## Elongation factor 1-alpha (ZEAMMB73_Zm00001d037905), Zea mays [A0A1D6M1N8]

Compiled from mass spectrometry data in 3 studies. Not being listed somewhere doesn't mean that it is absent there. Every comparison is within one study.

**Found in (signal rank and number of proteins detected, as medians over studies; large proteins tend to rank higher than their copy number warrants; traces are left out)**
• embryo  no. 29 of 1700 (1 study)
• callus  no. 58 of 1400 (1 study)
• leaf  no. 560 of 1700 (1 study)
• root  no. 720 of 2200 (1 study)